**Anterior gradient protein 3 (Agr3) in Mus musculus [Q8R3W7]**

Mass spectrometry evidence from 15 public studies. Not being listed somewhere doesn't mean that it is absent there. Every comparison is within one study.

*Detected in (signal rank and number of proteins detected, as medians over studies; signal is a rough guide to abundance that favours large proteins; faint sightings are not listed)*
- oocytes | #1200 of 3600 (5 studies, 1100 to 3800)
- large intestine | #2100 of 7300 (1 study)
- morula | #1500 of 3300 (1 study)
- oocytes and preimplantation embryos | #1700 of 2600 (1 study)
- MII oocytes | #2400 of 5200 (2 studies, 1600 to 3100)
- late 1-cell embryo | #2400 of 5200 (2 studies, 2100 to 2800)
- full-grown oocytes | #2100 of 3200 (2 studies, 1300 to 2800)
- late 2-cell embryo | #2900 of 5200 (2 studies, 2600 to 3300)
- small intestine | #3100 of 5200 (1 study)
- lung | #4900 of 8500 (4 studies, 3400 to 5700)

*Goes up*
- postnatal day 15 vs day 10, in oocytes isolated from mouse ovaries: 1.9× (n=6)

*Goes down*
- 8-cell embryo vs 4-cell embryo, in mouse oocytes and preimplantation embryos: 2× (n=3)
- blastocyst vs full-grown oocyte, in blastocysts from C57BL/6J female x PWK/PhJ male mice, cultured in vitro from 8-cell embryos vs full-grown oocytes of C57BL/6J female mice: quantified only in Full-grown oocyte (n=2)
- 4F mini-oocytes (day 21) vs in vivo fully grown oocytes, in oocyte-like cells (mini-oocytes) induced in culture from mouse embryonic stem cells vs fully grown oocytes collected from ovaries of mice: quantified only in In vivo oocytes (n=3)
- 8F mini-oocytes (day 21) vs in vivo fully grown oocytes, in oocyte-like cells (mini-oocytes) induced in culture from mouse embryonic stem cells vs fully grown oocytes collected from ovaries of mice: quantified only in In vivo oocytes (n=3)